== PS 38:5 ==

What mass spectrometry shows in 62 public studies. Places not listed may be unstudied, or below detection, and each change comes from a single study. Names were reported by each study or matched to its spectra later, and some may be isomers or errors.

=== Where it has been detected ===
  liver (Mus musculus) [10 studies]
  blood plasma (Mus musculus) [5 studies]
  blood plasma (Homo sapiens) [3 studies]
  sciatic nerve (Mus musculus) [3 studies]
  cerebral cortex (Mus musculus) [3 studies]
  Huh-7 Lok cells (Homo sapiens) [2 studies]
  brain (Mus musculus) [2 studies]
  kidney (Mus musculus) [2 studies]
  retina (Mus musculus) [2 studies]
  basal ganglia (Mus musculus) [2 studies]
  cerebellum (Mus musculus) [2 studies]
  hippocampus (Mus musculus) [2 studies]
  hypothalamus (Mus musculus) [2 studies]
  medulla (Mus musculus) [2 studies]
  midbrain (Mus musculus) [2 studies]
  olfactory bulb (Mus musculus) [2 studies]
  pons (Mus musculus) [2 studies]
  thalamus (Mus musculus) [2 studies]
  cultured cells (Trypanosoma brucei brucei) [2 studies]
  eggs (Aedes albopictus) [1 study]
  leaf (Arabidopsis thaliana) [1 study]
  root (Arabidopsis thaliana) [1 study]
  larva (Danio rerio) [1 study]
  HEK293 cells (Homo sapiens) [1 study]
  white adipose tissue (Homo sapiens) [1 study]
  Huh7 cells (Homo sapiens) [1 study]
  GSC 8-11 cells (Homo sapiens) [1 study]
  skeletal muscle (Homo sapiens) [1 study]
  muscle (Homo sapiens) [1 study]
  liver (Homo sapiens) [1 study]
  BT-549 cells (Homo sapiens) [1 study]
  prostate (Homo sapiens) [1 study]
  hepatocytes (Homo sapiens) [1 study]
  HOG cells (Homo sapiens) [1 study]
  adipose stem cells (Homo sapiens) [1 study]
  neutrophils (Homo sapiens) [1 study]
  frontal cortex (Homo sapiens) [1 study]
  RCC4 cells (Homo sapiens) [1 study]
  HT-1080 cells (Homo sapiens) [1 study]
  glioblastoma stem cells (Homo sapiens) [1 study]
  brain (Mesocricetus auratus) [1 study]
  C2C12 cells (Mus musculus) [1 study]
  adrenal gland (Mus musculus) [1 study]
  brown adipose tissue (Mus musculus) [1 study]
  ear skin (Mus musculus) [1 study]
  small intestine (Mus musculus) [1 study]
  testis (Mus musculus) [1 study]
  white adipose tissue (Mus musculus) [1 study]
  dorsal root ganglion (Mus musculus) [1 study]
  heart (Mus musculus) [1 study]
  epididymal adipose tissue (Mus musculus) [1 study]
  skeletal muscle (Mus musculus) [1 study]
  RAW264.7 cells (Mus musculus) [1 study]
  cortical neurons (Mus musculus) [1 study]
  activated B cells (Mus musculus) [1 study]
  spinal cord (Mus musculus) [1 study]
  blood serum (Mus musculus) [1 study]
  inguinal adipose tissue (Mus musculus) [1 study]
  perigonadal adipose tissue (Mus musculus) [1 study]
  bone marrow myeloid cells (Mus musculus) [1 study]
  heart ventricle (Mus musculus) [1 study]
  liver tumor (Mus musculus) [1 study]
  blood plasma (Rattus norvegicus) [1 study]
  distal colon (Rattus norvegicus) [1 study]
  colon (Rattus norvegicus) [1 study]
  intestinal neoplasm (Rattus norvegicus) [1 study]
  blood serum (Rattus norvegicus) [1 study]
  hippocampus (Rattus norvegicus) [1 study]
  kidney (Rattus norvegicus) [1 study]
  lung (Rattus norvegicus) [1 study]
  adult female worms (Schistosoma mansoni) [1 study]

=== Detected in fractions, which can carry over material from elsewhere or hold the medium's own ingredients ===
  corpus luteum, lipid droplets (Bos taurus) [1 study]
  skeletal muscle, mitochondria (Homo sapiens) [1 study]
  frontal cortex, extracellular vesicles (Homo sapiens) [1 study]
  RAW264.7 cells, dense microsomes (Mus musculus) [1 study]
  RAW264.7 cells, mitochondria (Mus musculus) [1 study]
  RAW264.7 cells, nucleus (Mus musculus) [1 study]
  RAW264.7 cells, plasma membrane (Mus musculus) [1 study]
  kidney cortex, mitochondria (Rattus norvegicus) [1 study]

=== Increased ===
  pansteatitis vs healthy, in males — adipose tissue of wild-caught male Mozambique tilapia from Loskop Dam — 3.6× (n=9)
  Cre-positive (Myrf loss) vs Cre-negative, 6 weeks after tamoxifen — brain of Plp1-iCKO-Myrf mice — 2.2× (n=3)
  Fads2 knockout vs wild type — brown adipose tissue of 8-10 week old male C57BL/6J mice — 2× (n=3)
  fish oil vs control — colon of rats — 1.7× (n=3)
  fish oil vs no fish oil, without tumor — distal colon of rats — 1.9× (n=3)
  fish oil vs no fish oil, with tumor — distal colon of rats — 2.8× (n=3)
  high cholesterol/high fat diet vs normal diet, both wild type — thioglycollate-elicited peritoneal macrophages of male mice — 1.9× (n=9)
  high cholesterol/high fat diet vs normal diet, both Ldlr knockout — thioglycollate-elicited peritoneal macrophages of male mice — 1.6× (n=9)
  aged (112 weeks) vs young (8 weeks) — femoral muscle of male C57BL/6J mice — 4.1× (n=5)
  Cre-positive (Myrf loss) vs Cre-negative, 12 weeks after tamoxifen — spinal cord of Plp1-iCKO-Myrf mice — 1.5× (n=5)

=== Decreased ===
  Fads2 knockout vs wild type — brain of 8-10 week old male C57BL/6J mice — 1.8× (n=3)
  CMPD1 (25 µM, 14 days) persister cells vs untreated parent cells — human RKI1 patient-derived glioblastoma stem cells — 2.3× (n=3)
  alkylglycerol diet vs standard chow, in non-transgenic mice — ventricles of 26-week-old male mice — 1.7× (n=7)
  severe vs mild COVID-19 — neutrophils isolated from human blood — 1.9× (n=26)
  Fads2 knockout vs wild type — testis of 8-10 week old male C57BL/6J mice — 24× (n=3)